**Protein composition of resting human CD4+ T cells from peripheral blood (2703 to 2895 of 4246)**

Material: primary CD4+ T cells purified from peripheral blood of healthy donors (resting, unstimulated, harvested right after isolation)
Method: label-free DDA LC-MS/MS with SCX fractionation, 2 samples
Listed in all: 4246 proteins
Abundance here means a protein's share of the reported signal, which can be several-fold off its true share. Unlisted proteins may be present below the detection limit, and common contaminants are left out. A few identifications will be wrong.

CIA2B_HUMANCytosoliciron-sulfurassemblyc (Cytosolic iron-sulfur assembly component 2B): 8.4 ppm; TAB1_HUMANTGF-beta-activatedkinase1andMA (TGF-beta-activated kinase 1 and MAP3K7-binding protein 1): 8.4 ppm; CARD8_HUMANCaspaserecruitmentdomain-cont (Caspase recruitment domain-containing protein 8): 8.3 ppm; SIR3_HUMANNAD-dependentproteindeacetylas (NAD-dependent protein deacetylase sirtuin-3, mitochondrial): 8.3 ppm; VP35L_HUMANVPS35endosomalproteinsortingf (VPS35 endosomal protein sorting factor-like): 8.3 ppm; Metaxin-1: 8.3 ppm; KPCD_HUMANProteinkinaseCdeltatype (Protein kinase C delta type): 8.3 ppm; FL2D_HUMANPre-mRNA-splicingregulatorWTAP (Pre-mRNA-splicing regulator WTAP): 8.3 ppm; Pleckstrin: 8.3 ppm; RM45_HUMAN39SribosomalproteinL45 (39S ribosomal protein L45, mitochondrial): 8.2 ppm.
AKT2_HUMANRAC-betaserine/threonine-prote (RAC-beta serine/threonine-protein kinase): 8.2 ppm; RRP15_HUMANRRP15-likeprotein (RRP15-like protein): 8.2 ppm; CPT2_HUMANCarnitineO-palmitoyltransferas (Carnitine O-palmitoyltransferase 2, mitochondrial): 8.2 ppm; PDIP2_HUMANPolymerasedelta-interactingpr (Polymerase delta-interacting protein 2): 8.2 ppm, seen in 1 of 2; ACSL3_HUMANLong-chain-fatty-acid--CoAlig (Long-chain-fatty-acid--CoA ligase 3): 8.2 ppm; DPP9_HUMANDipeptidylpeptidase9 (Dipeptidyl peptidase 9): 8.2 ppm; DDX50_HUMANATP-dependentRNAhelicaseDDX50 (ATP-dependent RNA helicase DDX50): 8.2 ppm; CNOT3_HUMANCCR4-NOTtranscriptioncomplexs (CCR4-NOT transcription complex subunit 3): 8.2 ppm; NOC4L_HUMANNucleolarcomplexprotein4homol (Nucleolar complex protein 4 homolog): 8.2 ppm; DCTP1_HUMANdCTPpyrophosphatase1 (dCTP pyrophosphatase 1): 8.2 ppm, seen in 1 of 2.
NOC3L_HUMANNucleolarcomplexprotein3homol (Nucleolar complex protein 3 homolog): 8.1 ppm; ASPG_HUMANN(4)-(beta-N-acetylglucosaminy (N(4)-(beta-N-acetylglucosaminyl)-L-asparaginase): 8.1 ppm; RLGPB_HUMANRalGTPase-activatingproteinsu (Ral GTPase-activating protein subunit beta): 8.1 ppm; COA4_HUMANCytochromecoxidaseassemblyfact (Cytochrome c oxidase assembly factor 4 homolog, mitochondrial): 8.1 ppm, seen in 1 of 2; POP1_HUMANRibonucleasesP/MRPproteinsubun (Ribonucleases P/MRP protein subunit POP1): 8.1 ppm; TMED4_HUMANTransmembraneemp24domain-cont (Transmembrane emp24 domain-containing protein 4): 8 ppm; ETFD_HUMANElectrontransferflavoprotein-u (Electron transfer flavoprotein-ubiquinone oxidoreductase, mitochondrial): 8 ppm; PKHA2_HUMANPleckstrinhomologydomain-cont (Pleckstrin homology domain-containing family A member 2): 8 ppm; HOOK3_HUMANProteinHookhomolog3 (Protein Hook homolog 3): 8 ppm; DEN4C_HUMANDENNdomain-containingprotein4 (DENN domain-containing protein 4C): 8 ppm.
PHRF1_HUMANPHDandRINGfingerdomain-contai (PHD and RING finger domain-containing protein 1): 8 ppm; PLPL6_HUMANNeuropathytargetesterase (Neuropathy target esterase): 8 ppm; TM263_HUMANTransmembraneprotein263 (Transmembrane protein 263): 8 ppm; UBP4_HUMANUbiquitincarboxyl-terminalhydr (Ubiquitin carboxyl-terminal hydrolase 4): 8 ppm; OTUL_HUMANUbiquitinthioesteraseotulin (Ubiquitin thioesterase otulin): 8 ppm; BL1S1_HUMANBiogenesisoflysosome-relatedo (Biogenesis of lysosome-related organelles complex 1 subunit 1): 8 ppm; PPIL4_HUMANPeptidyl-prolylcis-transisome (Peptidyl-prolyl cis-trans isomerase-like 4): 7.9 ppm; SEC63_HUMANTranslocationproteinSEC63homo (Translocation protein SEC63 homolog): 7.9 ppm; RBM7_HUMANRNA-bindingprotein7 (RNA-binding protein 7): 7.9 ppm; KLH36_HUMANKelch-likeprotein36 (Kelch-like protein 36): 7.9 ppm.
PREX1_HUMANPhosphatidylinositol3 (Phosphatidylinositol 3,4,5-trisphosphate-dependent Rac exchanger 1 protein): 7.9 ppm; COA3_HUMANCytochromecoxidaseassemblyfact (Cytochrome c oxidase assembly factor 3 homolog, mitochondrial): 7.9 ppm; FADD_HUMANFAS-associateddeathdomainprote (FAS-associated death domain protein): 7.9 ppm; TPPC1_HUMANTraffickingproteinparticlecom (Trafficking protein particle complex subunit 1): 7.9 ppm; UNK_HUMANRINGfingerproteinunkempthomolog (RING finger protein unkempt homolog): 7.9 ppm; ARFG1_HUMANADP-ribosylationfactorGTPase- (ADP-ribosylation factor GTPase-activating protein 1): 7.9 ppm; HDC_HUMANHeadcaseproteinhomolog (Headcase protein homolog): 7.9 ppm; RRP1_HUMANRibosomalRNAprocessingprotein1 (Ribosomal RNA processing protein 1 homolog A): 7.9 ppm; CNO10_HUMANCCR4-NOTtranscriptioncomplexs (CCR4-NOT transcription complex subunit 10): 7.9 ppm; LRWD1_HUMANLeucine-richrepeatandWDrepeat (Leucine-rich repeat and WD repeat-containing protein 1): 7.9 ppm.
UBE3A_HUMANUbiquitin-proteinligaseE3A (Ubiquitin-protein ligase E3A): 7.9 ppm; ADRO_HUMANNADPH:adrenodoxinoxidoreductas (NADPH:adrenodoxin oxidoreductase, mitochondrial): 7.8 ppm; AP4A_HUMANBis(5'-nucleosyl)-tetraphospha (Bis(5-nucleosyl)-tetraphosphatase [asymmetrical]): 7.8 ppm; MD1L1_HUMANMitoticspindleassemblycheckpo (Mitotic spindle assembly checkpoint protein MAD1): 7.8 ppm; RPA34_HUMANDNA-directedRNApolymeraseIsub (DNA-directed RNA polymerase I subunit RPA34): 7.8 ppm; SARAF_HUMANStore-operatedcalciumentry-as (Store-operated calcium entry-associated regulatory factor): 7.8 ppm; OXSM_HUMAN3-oxoacyl-[acyl-carrier-protei (3-oxoacyl-[acyl-carrier-protein] synthase, mitochondrial): 7.8 ppm; UTP15_HUMANU3smallnucleolarRNA-associate (U3 small nucleolar RNA-associated protein 15 homolog): 7.8 ppm; ASPC1_HUMANTethercontainingUBXdomainforG (Tether containing UBX domain for GLUT4): 7.8 ppm; TMA16_HUMANTranslationmachinery-associat (Translation machinery-associated protein 16): 7.8 ppm.
EFL1_HUMANElongationfactor-likeGTPase1 (Elongation factor-like GTPase 1): 7.8 ppm; CC50A_HUMANCellcyclecontrolprotein50A (Cell cycle control protein 50A): 7.8 ppm; FUND2_HUMANFUN14domain-containingprotein (FUN14 domain-containing protein 2): 7.7 ppm; NAGA_HUMANN-acetylglucosamine-6-phosphat (N-acetylglucosamine-6-phosphate deacetylase): 7.7 ppm; IDE_HUMANInsulin-degradingenzyme (Insulin-degrading enzyme): 7.7 ppm; RM01_HUMAN39SribosomalproteinL1 (39S ribosomal protein L1, mitochondrial): 7.7 ppm; GCP60_HUMANGolgiresidentproteinGCP60 (Golgi resident protein GCP60): 7.7 ppm; ISCU_HUMANIron-sulfurclusterassemblyenzy (Iron-sulfur cluster assembly enzyme ISCU, mitochondrial): 7.7 ppm; TLE5_HUMANTLEfamilymember5 (TLE family member 5): 7.7 ppm; SHPK_HUMANSedoheptulokinase (Sedoheptulokinase): 7.7 ppm.
Derlin-1: 7.7 ppm; TM9S4_HUMANTransmembrane9superfamilymemb (Transmembrane 9 superfamily member 4): 7.7 ppm, seen in 1 of 2; COQ6_HUMANUbiquinonebiosynthesismonooxyg (Ubiquinone biosynthesis monooxygenase COQ6, mitochondrial): 7.7 ppm, seen in 1 of 2; UBL4A_HUMANUbiquitin-likeprotein4A (Ubiquitin-like protein 4A): 7.7 ppm; RPGF6_HUMANRapguaninenucleotideexchangef (Rap guanine nucleotide exchange factor 6): 7.7 ppm; MA2C1_HUMANAlpha-mannosidase2C1 (Alpha-mannosidase 2C1): 7.7 ppm; RFIP1_HUMANRab11family-interactingprotei (Rab11 family-interacting protein 1): 7.7 ppm; PARP4_HUMANProteinmono-ADP-ribosyltransf (Protein mono-ADP-ribosyltransferase PARP4): 7.7 ppm; RM39_HUMAN39SribosomalproteinL39 (39S ribosomal protein L39, mitochondrial): 7.7 ppm; RN114_HUMANE3ubiquitin-proteinligaseRNF1 (E3 ubiquitin-protein ligase RNF114): 7.7 ppm.
RT34_HUMAN28SribosomalproteinS34 (28S ribosomal protein S34, mitochondrial): 7.7 ppm; IMP4_HUMANU3smallnucleolarribonucleoprot (U3 small nucleolar ribonucleoprotein protein IMP4): 7.6 ppm; AL3A2_HUMANAldehydedehydrogenasefamily3m (Aldehyde dehydrogenase family 3 member A2): 7.6 ppm; SERF2_HUMANSmallEDRK-richfactor2 (Small EDRK-rich factor 2): 7.6 ppm; NOP9_HUMANNucleolarprotein9 (Nucleolar protein 9): 7.6 ppm; SSF1_HUMANSuppressorofSWI41homolog (Suppressor of SWI4 1 homolog): 7.5 ppm, seen in 1 of 2; EP15R_HUMANEpidermalgrowthfactorreceptor (Epidermal growth factor receptor substrate 15-like 1): 7.5 ppm; STAM1_HUMANSignaltransducingadaptermolec (Signal transducing adapter molecule 1): 7.5 ppm; RPB7_HUMANDNA-directedRNApolymeraseIIsub (DNA-directed RNA polymerase II subunit RPB7): 7.5 ppm; NUDT3_HUMANDiphosphoinositolpolyphosphat (Diphosphoinositol polyphosphate phosphohydrolase 1): 7.5 ppm.
PP12C_HUMANProteinphosphatase1regulatory (Protein phosphatase 1 regulatory subunit 12C): 7.5 ppm; EXOC1_HUMANExocystcomplexcomponent1 (Exocyst complex component 1): 7.5 ppm; LYAG_HUMANLysosomalalpha-glucosidase (Lysosomal alpha-glucosidase): 7.5 ppm; MYD88_HUMANMyeloiddifferentiationprimary (Myeloid differentiation primary response protein MyD88): 7.5 ppm; SNX27_HUMANSortingnexin-27 (Sorting nexin-27): 7.4 ppm; CHKB_HUMANCholine/ethanolaminekinase (Choline/ethanolamine kinase): 7.4 ppm; NDUB5_HUMANNADHdehydrogenase[ubiquinone] (NADH dehydrogenase [ubiquinone] 1 beta subcomplex subunit 5, mitochondrial): 7.4 ppm; ASAP1_HUMANArf-GAPwithSH3domain (Arf-GAP with SH3 domain, ANK repeat and PH domain-containing protein 1): 7.4 ppm; TP4A2_HUMANProteintyrosinephosphatasetyp (Protein tyrosine phosphatase type IVA 2): 7.4 ppm; MAGD2_HUMANMelanoma-associatedantigenD2 (Melanoma-associated antigen D2): 7.4 ppm.
PGAM5_HUMANSerine/threonine-proteinphosp (Serine/threonine-protein phosphatase PGAM5, mitochondrial): 7.4 ppm; SAM9L_HUMANSterilealphamotifdomain-conta (Sterile alpha motif domain-containing protein 9-like): 7.4 ppm; TAF6_HUMANTranscriptioninitiationfactorT (Transcription initiation factor TFIID subunit 6): 7.4 ppm; SUH_HUMANRecombiningbindingproteinsuppre (Recombining binding protein suppressor of hairless): 7.4 ppm; FRYL_HUMANProteinfurryhomolog-like (Protein furry homolog-like): 7.4 ppm; MCP_HUMANMembranecofactorprotein (Membrane cofactor protein): 7.4 ppm; TRAC_HUMANTcellreceptoralphaconstant (T cell receptor alpha constant): 7.4 ppm; Spartin: 7.4 ppm; DDX31_HUMANProbableATP-dependentRNAhelic (Probable ATP-dependent RNA helicase DDX31): 7.4 ppm; PURB_HUMANTranscriptionalactivatorprotei (Transcriptional activator protein Pur-beta): 7.4 ppm.
MEPCE_HUMAN7SKsnRNAmethylphosphatecappin (7SK snRNA methylphosphate capping enzyme): 7.4 ppm; Arfaptin-1: 7.4 ppm; U119B_HUMANProteinunc-119homologB (Protein unc-119 homolog B): 7.4 ppm; PGP_HUMANGlycerol-3-phosphatephosphatase (Glycerol-3-phosphate phosphatase): 7.4 ppm; ZN622_HUMANZincfingerprotein622 (Zinc finger protein 622): 7.4 ppm; PICAL_HUMANPhosphatidylinositol-bindingc (Phosphatidylinositol-binding clathrin assembly protein): 7.4 ppm; UBXN7_HUMANUBXdomain-containingprotein7 (UBX domain-containing protein 7): 7.3 ppm; RPAP3_HUMANRNApolymeraseII-associatedpro (RNA polymerase II-associated protein 3): 7.3 ppm; RAB7L_HUMANRas-relatedproteinRab-7L1 (Ras-related protein Rab-7L1): 7.3 ppm; PP6R2_HUMANSerine/threonine-proteinphosp (Serine/threonine-protein phosphatase 6 regulatory subunit 2): 7.3 ppm.
CHMP6_HUMANChargedmultivesicularbodyprot (Charged multivesicular body protein 6): 7.3 ppm; UBR1_HUMANE3ubiquitin-proteinligaseUBR1 (E3 ubiquitin-protein ligase UBR1): 7.3 ppm; SPEB_HUMANAgmatinase (Agmatinase, mitochondrial): 7.3 ppm; RRAS_HUMANRas-relatedproteinR-Ras (Ras-related protein R-Ras): 7.3 ppm; Progranulin: 7.3 ppm, seen in 1 of 2; GGYF2_HUMANGRB10-interactingGYFprotein2 (GRB10-interacting GYF protein 2): 7.3 ppm; GET4_HUMANGolgitoERtrafficprotein4homolo (Golgi to ER traffic protein 4 homolog): 7.3 ppm; CCDC6_HUMANCoiled-coildomain-containingp (Coiled-coil domain-containing protein 6): 7.3 ppm; PGRC1_HUMANMembrane-associatedprogestero (Membrane-associated progesterone receptor component 1): 7.3 ppm; EED_HUMANPolycombproteinEED (Polycomb protein EED): 7.3 ppm, seen in 1 of 2.
Syntaxin-5: 7.2 ppm; DHRS1_HUMANDehydrogenase/reductaseSDRfam (Dehydrogenase/reductase SDR family member 1): 7.2 ppm; IF4E3_HUMANEukaryotictranslationinitiati (Eukaryotic translation initiation factor 4E type 3): 7.2 ppm; DCA13_HUMANDDB1-andCUL4-associatedfactor (DDB1- and CUL4-associated factor 13): 7.2 ppm; BUD23_HUMANProbable18SrRNA(guanine-N(7)) (Probable 18S rRNA (guanine-N(7))-methyltransferase): 7.2 ppm; RL26L_HUMAN60SribosomalproteinL26-like1 (60S ribosomal protein L26-like 1): 7.2 ppm, seen in 1 of 2; CAF17_HUMANPutativetransferaseCAF17 (Putative transferase CAF17, mitochondrial): 7.2 ppm; SQSTM_HUMANSequestosome-1 (Sequestosome-1): 7.2 ppm; ALG2_HUMANAlpha-1 (Alpha-1,3/1,6-mannosyltransferase ALG2): 7.2 ppm; GP183_HUMANG-proteincoupledreceptor183 (G-protein coupled receptor 183): 7.2 ppm.
CA174_HUMANUPF0688proteinC1orf174 (UPF0688 protein C1orf174): 7.2 ppm, seen in 1 of 2; TMF1_HUMANTATAelementmodulatoryfactor (TATA element modulatory factor): 7.2 ppm, seen in 1 of 2; ITPR3_HUMANInositol1 (Inositol 1,4,5-trisphosphate receptor type 3): 7.2 ppm; CTDP1_HUMANRNApolymeraseIIsubunitAC-term (RNA polymerase II subunit A C-terminal domain phosphatase): 7.2 ppm; NFYB_HUMANNucleartranscriptionfactorYsub (Nuclear transcription factor Y subunit beta): 7.2 ppm; CCM2_HUMANCerebralcavernousmalformations (Cerebral cavernous malformations 2 protein): 7.1 ppm, seen in 1 of 2; LST8_HUMANTargetofrapamycincomplexsubuni (Target of rapamycin complex subunit LST8): 7.1 ppm; DNJB6_HUMANDnaJhomologsubfamilyBmember6 (DnaJ homolog subfamily B member 6): 7.1 ppm; MTCH1_HUMANMitochondrialcarrierhomolog1 (Mitochondrial carrier homolog 1): 7.1 ppm; RCL1_HUMANRNA3'-terminalphosphatecyclase (RNA 3-terminal phosphate cyclase-like protein): 7.1 ppm.
GPI8_HUMANGPI-anchortransamidase (GPI-anchor transamidase): 7.1 ppm; SRP19_HUMANSignalrecognitionparticle19kD (Signal recognition particle 19 kDa protein): 7.1 ppm; EIF1A_HUMANProbableRNA-bindingproteinEIF (Probable RNA-binding protein EIF1AD): 7.1 ppm; ATE1_HUMANArginyl-tRNA--proteintransfera (Arginyl-tRNA--protein transferase 1): 7.1 ppm; LY75_HUMANLymphocyteantigen75 (Lymphocyte antigen 75): 7.1 ppm; BL1S3_HUMANBiogenesisoflysosome-relatedo (Biogenesis of lysosome-related organelles complex 1 subunit 3): 7.1 ppm; PHAG1_HUMANPhosphoproteinassociatedwithg (Phosphoprotein associated with glycosphingolipid-enriched microdomains 1): 7.1 ppm; DIAC_HUMANDi-N-acetylchitobiase (Di-N-acetylchitobiase): 7 ppm; MIA40_HUMANMitochondrialintermembranespa (Mitochondrial intermembrane space import and assembly protein 40): 7 ppm; RBM26_HUMANRNA-bindingprotein26 (RNA-binding protein 26): 7 ppm.
TFCP2_HUMANAlpha-globintranscriptionfact (Alpha-globin transcription factor CP2): 7 ppm; PRIO_HUMANMajorprionprotein (Major prion protein): 7 ppm; SOAT1_HUMANSterolO-acyltransferase1 (Sterol O-acyltransferase 1): 7 ppm; PPIL2_HUMANRING-typeE3ubiquitin-proteinl (RING-type E3 ubiquitin-protein ligase PPIL2): 7 ppm; ZC3HD_HUMANZincfingerCCCHdomain-containi (Zinc finger CCCH domain-containing protein 13): 7 ppm; FBX3_HUMANF-boxonlyprotein3 (F-box only protein 3): 7 ppm, seen in 1 of 2; SPB8_HUMANSerpinB8 (Serpin B8): 6.9 ppm; RBM28_HUMANRNA-bindingprotein28 (RNA-binding protein 28): 6.9 ppm; TB10B_HUMANTBC1domainfamilymember10B (TBC1 domain family member 10B): 6.9 ppm; INT5_HUMANIntegratorcomplexsubunit5 (Integrator complex subunit 5): 6.9 ppm.
Syntaxin-7: 6.9 ppm; PI3R4_HUMANPhosphoinositide3-kinaseregul (Phosphoinositide 3-kinase regulatory subunit 4): 6.9 ppm; APOBR_HUMANApolipoproteinBreceptor (Apolipoprotein B receptor): 6.8 ppm; FAKD4_HUMANFASTkinasedomain-containingpr (FAST kinase domain-containing protein 4): 6.8 ppm, seen in 1 of 2; Twinfilin-1: 6.8 ppm; CC88B_HUMANCoiled-coildomain-containingp (Coiled-coil domain-containing protein 88B): 6.8 ppm; WDR81_HUMANWDrepeat-containingprotein81 (WD repeat-containing protein 81): 6.8 ppm; ZFAN1_HUMANAN1-typezincfingerprotein1 (AN1-type zinc finger protein 1): 6.8 ppm, seen in 1 of 2; HSPB1_HUMANHeatshockproteinbeta-1 (Heat shock protein beta-1): 6.8 ppm; PHAR2_HUMANPhosphataseandactinregulator2 (Phosphatase and actin regulator 2): 6.8 ppm.
PECR_HUMANPeroxisomaltrans-2-enoyl-CoAre (Peroxisomal trans-2-enoyl-CoA reductase): 6.8 ppm; AGFG2_HUMANArf-GAPdomainandFGrepeat-cont (Arf-GAP domain and FG repeat-containing protein 2): 6.8 ppm; NR2CA_HUMANNuclearreceptor2C2-associated (Nuclear receptor 2C2-associated protein): 6.8 ppm; RHG15_HUMANRhoGTPase-activatingprotein15 (Rho GTPase-activating protein 15): 6.8 ppm; NF2IP_HUMANNFATC2-interactingprotein (NFATC2-interacting protein): 6.8 ppm; DDX52_HUMANProbableATP-dependentRNAhelic (Probable ATP-dependent RNA helicase DDX52): 6.8 ppm; HMCES_HUMANAbasicsiteprocessingproteinHM (Abasic site processing protein HMCES): 6.8 ppm; IGHG1_HUMANImmunoglobulinheavyconstantga (Immunoglobulin heavy constant gamma 1): 6.8 ppm, seen in 1 of 2; CDK2_HUMANCyclin-dependentkinase2 (Cyclin-dependent kinase 2): 6.7 ppm; MTL26_HUMANMethyltransferase-like26 (Methyltransferase-like 26): 6.7 ppm.
ZPR1_HUMANZincfingerproteinZPR1 (Zinc finger protein ZPR1): 6.7 ppm; CPSF4_HUMANCleavageandpolyadenylationspe (Cleavage and polyadenylation specificity factor subunit 4): 6.7 ppm; DPOLB_HUMANDNApolymerasebeta (DNA polymerase beta): 6.7 ppm.